**rplN Large ribosomal subunit protein uL14 in Yersinia pestis**

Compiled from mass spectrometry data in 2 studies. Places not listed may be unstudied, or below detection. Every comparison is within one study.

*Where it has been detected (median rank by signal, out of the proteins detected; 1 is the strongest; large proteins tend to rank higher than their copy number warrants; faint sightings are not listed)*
- cultured cells  no. 120 of 1600 (1 study)
- flea proventriculus (Yersinia pestis with Xenopsylla cheopis)  no. 160 of 1300 (1 study)

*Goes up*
- Yersinia pestis KIM10+ grown in LB broth at 37 °C to mid-exponential phase | hdfR deletion vs wild type, grown at 37 °C | 1.7-fold (n=5)

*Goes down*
- Yersinia pestis KIM10+ grown in LB broth at 21 °C to mid-exponential phase | hdfR deletion vs wild type, grown at 21 °C | 1.5-fold (n=5)